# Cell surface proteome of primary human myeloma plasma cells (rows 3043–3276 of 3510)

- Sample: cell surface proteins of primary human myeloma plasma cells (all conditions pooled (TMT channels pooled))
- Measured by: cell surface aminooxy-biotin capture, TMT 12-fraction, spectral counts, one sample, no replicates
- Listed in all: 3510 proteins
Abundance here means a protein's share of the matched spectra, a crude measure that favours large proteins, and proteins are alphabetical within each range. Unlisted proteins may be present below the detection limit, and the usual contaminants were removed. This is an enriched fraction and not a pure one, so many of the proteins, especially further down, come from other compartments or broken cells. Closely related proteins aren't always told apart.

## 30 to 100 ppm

| gene | protein | annotated in |
| --- | --- | --- |
| AAAS | Aladin | nucleus and nuclear pore complex |
| AAMDC | Mth938 domain-containing protein | cytoplasm |
| ABCA13 | ATP-binding cassette sub-family A member 13 | cytoplasmic vesicle membrane |
| ABHD14B | Putative protein-lysine deacylase ABHD14B | cytoplasm and nucleus |
| ACOT13 | Acyl-coenzyme A thioesterase 13 | cytoplasm and cytosol |
| ADD3 | Gamma-adducin | cytoplasm and cytoskeleton |
| ADGRL3 | Adhesion G protein-coupled receptor L3 | cell membrane and postsynaptic cell membrane |
| AGPAT1 | 1-acyl-sn-glycerol-3-phosphate acyltransferase alpha | endoplasmic reticulum |
| ANKRD44 | Serine/threonine-protein phosphatase 6 regulatory ankyrin repeat subunit B |  |
| APOC4 | Apolipoprotein C-IV | secreted |
| APOF | Apolipoprotein F | secreted |
| ARHGAP23 | Rho GTPase-activating protein 23 |  |
| ARHGEF5 | Rho guanine nucleotide exchange factor 5 | cytoplasm and nucleus |
| ARL8A | ADP-ribosylation factor-like protein 8A | late endosome membrane and lysosome |
| ARMT1 | Damage-control phosphatase ARMT1 |  |
| ATP6V1C2 | V-type proton ATPase subunit C 2 |  |
| ATXN2L | Ataxin-2-like protein | membrane and cytoplasm |
| BRD9 | Bromodomain-containing protein 9 | nucleus |
| C1orf159 | Uncharacterized protein C1orf159 | membrane |
| C1orf21 | Uncharacterized protein C1orf21 |  |
| CA14 | Carbonic anhydrase 14 | membrane |
| CALCOCO1 | Calcium-binding and coiled-coil domain-containing protein 1 | cytoplasm and nucleus |
| CAMSAP2 | Calmodulin-regulated spectrin-associated protein 2 | cytoplasm and cytoskeleton |
| CCAR2 | Cell cycle and apoptosis regulator protein 2 | nucleus and cytoplasm |
| CCDC50 | Coiled-coil domain-containing protein 50 | cytoplasm |
| CD209 | CD209 antigen | cell membrane and secreted |
| CD93 | Complement component C1q receptor | cell membrane |
| CHMP1A | Charged multivesicular body protein 1a | cytoplasm and endosome membrane |
| CHMP5 | Charged multivesicular body protein 5 | cytoplasm and cytosol |
| CHST14 | Carbohydrate sulfotransferase 14 | Golgi |
| CIAPIN1 | Anamorsin | cytoplasm and nucleus |
| CLEC2B | C-type lectin domain family 2 member B | cell membrane and Golgi |
| CLEC7A | C-type lectin domain family 7 member A | cell membrane and cytoplasm |
| CMIP | C-Maf-inducing protein | nucleus and cytoplasm |
| COQ10B | Coenzyme Q-binding protein COQ10 homolog B, mitochondrial | mitochondrion |
| COX20 | Cytochrome c oxidase assembly protein COX20, mitochondrial | mitochondrion |
| CTNNBIP1 | Beta-catenin-interacting protein 1 | cytoplasm and nucleus |
| CTNS | Cystinosin | lysosome and melanosome membrane |
| CTSZ | Cathepsin Z | lysosome |
| CXCL16 | C-X-C motif chemokine 16 | cell membrane and secreted |
| DCAF1 | DDB1- and CUL4-associated factor 1 | cytoplasm and nucleus |
| DMBT1 | Scavenger receptor cysteine-rich domain-containing protein DMBT1 | secreted |
| DNAJC25 | DnaJ homolog subfamily C member 25 | membrane |
| EIF2AK3 | Eukaryotic translation initiation factor 2-alpha kinase 3 | endoplasmic reticulum |
| EMP2 | Epithelial membrane protein 2 | Golgi and cell membrane |
| F8 | Coagulation factor VIII | secreted and extracellular space |
| FAM174B | Membrane protein FAM174B | cell membrane and Golgi |
| FASTKD2 | FAST kinase domain-containing protein 2, mitochondrial | mitochondrion |
| FIS1 | Mitochondrial fission 1 protein | mitochondrion and peroxisome |
| FN3KRP | Ketosamine-3-kinase |  |
| FOXRED1 | FAD-dependent oxidoreductase domain-containing protein 1 | mitochondrion |
| FRMD8 | FERM domain-containing protein 8 | cytoplasm and cytosol |
| FTO | Alpha-ketoglutarate-dependent dioxygenase FTO | nucleus and cytoplasm |
| FUBP3 | Far upstream element-binding protein 3 | nucleus |
| FUT8 | Alpha-(1,6)-fucosyltransferase | Golgi |
| FZD8 | Frizzled-8 | membrane and Golgi |
| GBA2 | Non-lysosomal glucosylceramidase | endoplasmic reticulum and Golgi |
| GCSAM | Germinal center-associated signaling and motility protein | cytoplasm and cell membrane |
| GET4 | Golgi to ER traffic protein 4 homolog | cytoplasm and cytosol |
| GFER | FAD-linked sulfhydryl oxidase ALR | mitochondrion and cytoplasm |
| GLOD4 | Glyoxalase domain-containing protein 4 | mitochondrion |
| GLRX5 | Glutaredoxin-related protein 5, mitochondrial | mitochondrion |
| GLTP | Glycolipid transfer protein | cytoplasm |
| GOLT1B | Vesicle transport protein GOT1B | Golgi |
| GPR55 | G-protein coupled receptor 55 | cell membrane |
| GTPBP3 | 5-taurinomethyluridine-[tRNA] synthase subunit GTPB3, mitochondrial | mitochondrion and cytoplasm |
| GUCD1 | Protein GUCD1 |  |
| HACL1 | 2-hydroxyacyl-CoA lyase 1 | peroxisome |
| HEBP2 | Heme-binding protein 2 | cytoplasm and mitochondrion |
| HINT2 | Adenosine 5'-monophosphoramidase HINT2 | mitochondrion |
| HINT3 | Adenosine 5'-monophosphoramidase HINT3 | cytoplasm and nucleus |
| HLA-DPB1 | HLA class II histocompatibility antigen, DP beta 1 chain | cell membrane and endoplasmic reticulum |
| HLA-H | Putative HLA class I histocompatibility antigen, alpha chain H | cell membrane |
| HMCES | Abasic site processing protein HMCES | chromosome |
| HPSE | Heparanase | lysosome and secreted |
| HSDL1 | Inactive hydroxysteroid dehydrogenase-like protein 1 | mitochondrion |
| IGHA2 | Immunoglobulin heavy constant alpha 2 | secreted and cell membrane |
| IL36A | Interleukin-36 alpha | cytoplasm and secreted |
| INPP5K | Inositol polyphosphate 5-phosphatase K | endoplasmic reticulum and cytoplasm |
| ISOC2 | Isochorismatase domain-containing protein 2 | cytoplasm and nucleus |
| ITPA | Inosine triphosphate pyrophosphatase | cytoplasm |
| JPT2 | Jupiter microtubule associated homolog 2 | cytoplasm and nucleus |
| JTB | Protein JTB | membrane and mitochondrion |
| KCT2 | Keratinocyte-associated transmembrane protein 2 | membrane |
| KDM3B | Lysine-specific demethylase 3B | nucleus |
| KLK10 | Kallikrein-10 | secreted |
| LGALSL | Galectin-related protein |  |
| LIPA | Lysosomal acid lipase/cholesteryl ester hydrolase | lysosome |
| LMBR1 | Limb region 1 protein homolog | membrane |
| LRFN4 | Leucine-rich repeat and fibronectin type-III domain-containing protein 4 | membrane |
| LSM14A | Protein LSM14 homolog A | cytoplasm and p-body |
| MAIP1 | m-AAA protease-interacting protein 1, mitochondrial | mitochondrion |
| MAP7D3 | MAP7 domain-containing protein 3 | cytoplasm and cytoskeleton |
| MARS2 | Methionine--tRNA ligase, mitochondrial | mitochondrion |
| MARVELD2 | MARVEL domain-containing protein 2 | cell membrane and cell junction |
| MAT2B | Methionine adenosyltransferase 2 subunit beta |  |
| MBNL1 | Muscleblind-like protein 1 | nucleus and cytoplasm |
| MCOLN1 | Mucolipin-1 | late endosome membrane and lysosome |
| MCUR1 | Mitochondrial calcium uniporter regulator 1 | mitochondrion |
| MEGF8 | Multiple epidermal growth factor-like domains protein 8 | membrane |
| MFAP1 | Microfibrillar-associated protein 1 | nucleus |
| MIOS | GATOR2 complex protein MIOS | lysosome |
| MKRN2 | E3 ubiquitin-protein ligase makorin-2 | cytoplasm and nucleus |
| MOB1B | MOB kinase activator 1B | cytoplasm and nucleus |
| MOCS3 | Adenylyltransferase and sulfurtransferase MOCS3 | cytoplasm and cytosol |
| MPDU1 | Mannose-P-dolichol utilization defect 1 protein | membrane |
| MROH1 | Maestro heat-like repeat-containing protein family member 1 | lysosome |
| MSI2 | RNA-binding protein Musashi homolog 2 | cytoplasm |
| MTA2 | Metastasis-associated protein MTA2 | nucleus |
| MTMR14 | Phosphatidylinositol-3,5-bisphosphate 3-phosphatase MTMR14 | cytoplasm |
| MTPN | Myotrophin | cytoplasm and nucleus |
| NDUFA11 | NADH dehydrogenase [ubiquinone] 1 alpha subcomplex subunit 11 | mitochondrion |
| NDUFB4 | NADH dehydrogenase [ubiquinone] 1 beta subcomplex subunit 4 | mitochondrion |
| NELFCD | Negative elongation factor C/D | nucleus |
| NGLY1 | Peptide-N(4)-(N-acetyl-beta-glucosaminyl)asparagine amidase | cytoplasm |
| NIT1 | Deaminated glutathione amidase | mitochondrion and cytoplasm |
| NLN | Neurolysin, mitochondrial | mitochondrion and cytoplasm |
| NMD3 | 60S ribosomal export protein NMD3 | cytoplasm and nucleus |
| NSRP1 | Nuclear speckle splicing regulatory protein 1 | nucleus |
| NXPE3 | NXPE family member 3 | secreted |
| OMA1 | Metalloendopeptidase OMA1, mitochondrial | mitochondrion |
| OSBPL7 | Oxysterol-binding protein-related protein 7 | cytoplasm and cytosol |
| OSTC | Oligosaccharyltransferase complex subunit OSTC | endoplasmic reticulum and membrane |
| PACSIN2 | Protein kinase C and casein kinase substrate in neurons protein 2 | cytoplasm and cytoskeleton |
| PALD1 | Paladin | cytoplasm and cytosol |
| PARD6B | Partitioning defective 6 homolog beta | cytoplasm and cell membrane |
| PARL | Presenilin-associated rhomboid-like protein, mitochondrial | mitochondrion and nucleus |
| PARP4 | Protein mono-ADP-ribosyltransferase PARP4 | cytoplasm and nucleus |
| PCBD2 | Pterin-4-alpha-carbinolamine dehydratase 2 |  |
| PCDH12 | Protocadherin-12 | cell membrane and cell junction |
| PDP1 | [Pyruvate dehydrogenase [acetyl-transferring]]-phosphatase 1, mitochondrial | mitochondrion |
| PDPR | Pyruvate dehydrogenase phosphatase regulatory subunit, mitochondrial | mitochondrion |
| PHF5A | PHD finger-like domain-containing protein 5A | nucleus |
| PHRF1 | PHD and RING finger domain-containing protein 1 |  |
| PIGN | GPI ethanolamine phosphate transferase 1 | endoplasmic reticulum |
| PIK3C3 | Phosphatidylinositol 3-kinase catalytic subunit type 3 | midbody and late endosome |
| PITPNC1 | Cytoplasmic phosphatidylinositol transfer protein 1 | cytoplasm |
| PLEKHF2 | Pleckstrin homology domain-containing family F member 2 | early endosome membrane and endoplasmic reticulum |
| PNPT1 | Polyribonucleotide nucleotidyltransferase 1, mitochondrial | cytoplasm and mitochondrion |
| POLR1G | DNA-directed RNA polymerase I subunit RPA34 | nucleus and nucleolus |
| PON2 | Serum paraoxonase/arylesterase 2 | membrane |
| PPME1 | Protein phosphatase methylesterase 1 |  |
| PRKAB1 | 5'-AMP-activated protein kinase subunit beta-1 |  |
| PRKAR1B | cAMP-dependent protein kinase type I-beta regulatory subunit | cell membrane |
| PRKD3 | Serine/threonine-protein kinase D3 | cytoplasm and membrane |
| PRPF31 | U4/U6 small nuclear ribonucleoprotein Prp31 | nucleus and cajal body |
| PRUNE1 | Exopolyphosphatase PRUNE1 | cytoplasm and nucleus |
| PSMB3 | Proteasome subunit beta type-3 | cytoplasm and nucleus |
| PSPC1 | Paraspeckle component 1 | nucleus and nucleolus |
| PTTG1IP | Pituitary tumor-transforming gene 1 protein-interacting protein | membrane and cytoplasm |
| RAB8B | Ras-related protein Rab-8B | cell membrane and cytoplasmic vesicle |
| REPS2 | RalBP1-associated Eps domain-containing protein 2 | cytoplasm |
| RHBDD2 | Rhomboid domain-containing protein 2 | Golgi |
| RHOF | Rho-related GTP-binding protein RhoF | cell membrane and cytoplasm |
| RIMOC1 | RAB7A-interacting MON1-CCZ1 complex subunit 1 | cytoplasm and cytosol |
| RNF14 | E3 ubiquitin-protein ligase RNF14 | cytoplasm and nucleus |
| RNF167 | E3 ubiquitin-protein ligase RNF167 | lysosome and endosome membrane |
| RPL31 | Large ribosomal subunit protein eL31 | cytoplasm |
| RPRD1B | Regulation of nuclear pre-mRNA domain-containing protein 1B | nucleus |
| RPS21 | Small ribosomal subunit protein eS21 | cytoplasm and cytosol |
| RSPRY1 | RING finger and SPRY domain-containing protein 1 | secreted |
| RXYLT1 | Ribitol-5-phosphate xylosyltransferase 1 | Golgi |
| S100A4 | Protein S100-A4 | secreted and nucleus |
| SAMM50 | Sorting and assembly machinery component 50 homolog | mitochondrion and cytoplasm |
| SBDS | Ribosome maturation protein SBDS | cytoplasm and nucleus |
| SCAF4 | SR-related and CTD-associated factor 4 | nucleus |
| SCCPDH | Saccharopine dehydrogenase-like oxidoreductase |  |
| SCYL1 | N-terminal kinase-like protein | cytoplasm and cytoskeleton |
| SDAD1 | Protein SDA1 homolog | nucleus and nucleolus |
| SDHC | Succinate dehydrogenase cytochrome b560 subunit, mitochondrial | mitochondrion |
| SEC22A | Vesicle-trafficking protein SEC22a | endoplasmic reticulum |
| SETX | Probable helicase senataxin | nucleus and nucleoplasm |
| SIRT3 | NAD-dependent protein deacetylase sirtuin-3, mitochondrial | mitochondrion |
| SLC25A42 | Mitochondrial coenzyme A transporter SLC25A42 | mitochondrion |
| SLC29A3 | Equilibrative nucleoside transporter 3 | lysosome and late endosome membrane |
| SLC35E3 | Solute carrier family 35 member E3 | membrane |
| SLC35F6 | Solute carrier family 35 member F6 | mitochondrion and lysosome |
| SLC47A1 | Multidrug and toxin extrusion protein 1 | cell membrane and apical cell membrane |
| SMAP2 | Stromal membrane-associated protein 2 | cytoplasm |
| SMPD4 | Sphingomyelin phosphodiesterase 4 | endoplasmic reticulum and Golgi |
| SNRPD3 | Small nuclear ribonucleoprotein Sm D3 | cytoplasm and cytosol |
| SNX12 | Sorting nexin-12 | membrane |
| SORL1 | Sortilin-related receptor | Golgi and endosome membrane |
| SPNS1 | Protein spinster homolog 1 | lysosome and mitochondrion |
| SREK1IP1 | Protein SREK1IP1 |  |
| SSR3 | Translocon-associated protein subunit gamma | endoplasmic reticulum |
| STK11IP | Serine/threonine-protein kinase 11-interacting protein | cytoplasm |
| SUN2 | SUN domain-containing protein 2 | nucleus and endosome membrane |
| SUPV3L1 | ATP-dependent RNA helicase SUPV3L1, mitochondrial | nucleus and mitochondrion |
| SUSD3 | Sushi domain-containing protein 3 | cell membrane |
| SYAP1 | Synapse-associated protein 1 | cytoplasm and perinuclear region |
| SYNE1 | Nesprin-1 | nucleus and cytoplasm |
| SYNGR2 | Synaptogyrin-2 | cytoplasmic vesicle membrane and cytoplasmic vesicle |
| TANC1 | Protein TANC1 | postsynaptic density |
| TBC1D2 | TBC1 domain family member 2A | cytoplasm and cytoplasmic vesicle |
| TBC1D2B | TBC1 domain family member 2B | early endosome |
| TEX101 | Testis-expressed protein 101 | cell membrane and membrane raft |
| TFG | Protein TFG | endoplasmic reticulum |
| THEM6 | Protein THEM6 | secreted |
| TIMD4 | T-cell immunoglobulin and mucin domain-containing protein 4 | cell membrane and secreted |
| TMA7 | Translation machinery-associated protein 7 |  |
| TMEM101 | Transmembrane protein 101 | membrane |
| TMEM109 | Voltage-gated monoatomic cation channel TMEM109 | nucleus and endoplasmic reticulum |
| TMEM126B | Complex I assembly factor TMEM126B, mitochondrial | mitochondrion |
| TMEM147 | BOS complex subunit TMEM147 | endoplasmic reticulum and nucleus |
| TMEM51 | Transmembrane protein 51 | membrane |
| TMPRSS11A | Transmembrane protease serine 11A | membrane |
| TMUB1 | Transmembrane and ubiquitin-like domain-containing protein 1 | membrane and postsynaptic cell membrane |
| TNFRSF10D | Tumor necrosis factor receptor superfamily member 10D | membrane |
| TOMM20 | Mitochondrial import receptor subunit TOM20 homolog | mitochondrion |
| TOMM22 | Mitochondrial import receptor subunit TOM22 homolog | mitochondrion |
| TRAT1 | T-cell receptor-associated transmembrane adapter 1 | cell membrane |
| TRMT11 | tRNA (guanine(10)-N(2))-methyltransferase TRMT11 | cytoplasm |
| TTMP | TPA-induced transmembrane protein | endoplasmic reticulum and cell membrane |
| TVP23C | Golgi apparatus membrane protein TVP23 homolog C | membrane |
| TYW1 | S-adenosyl-L-methionine-dependent tRNA 4-demethylwyosine synthase TYW1 |  |
| UBA3 | NEDD8-activating enzyme E1 catalytic subunit |  |
| UBE2D3 | Ubiquitin-conjugating enzyme E2 D3 | cell membrane and endosome membrane |
| UBE4B | Ubiquitin conjugation factor E4 B | cytoplasm and nucleus |
| UBIAD1 | UbiA prenyltransferase domain-containing protein 1 | endoplasmic reticulum and Golgi |
| UBXN6 | UBX domain-containing protein 6 | cytoplasm and cytosol |
| UCHL3 | Ubiquitin carboxyl-terminal hydrolase isozyme L3 | cytoplasm |
| UFC1 | Ubiquitin-fold modifier-conjugating enzyme 1 |  |
| USP18 | Ubl carboxyl-terminal hydrolase 18 | cytoplasm and nucleus |
| USP6NL | USP6 N-terminal-like protein | Golgi and cytoplasmic vesicle |
| UXS1 | UDP-glucuronic acid decarboxylase 1 | Golgi |
| WAPL | Wings apart-like protein homolog | nucleus and chromosome |
| WBP11 | WW domain-binding protein 11 | nucleus and cytoplasm |
| WDR11 | WD repeat-containing protein 11 | cytoplasm and cytoskeleton |
| XYLT2 | Xylosyltransferase 2 | Golgi and secreted |
| YARS2 | Tyrosine--tRNA ligase, mitochondrial | mitochondrion |
| ZC2HC1A | Zinc finger C2HC domain-containing protein 1A |  |
| ZC3H11A | Zinc finger CCCH domain-containing protein 11A | nucleus |
| ZFPL1 | Zinc finger protein-like 1 | Golgi |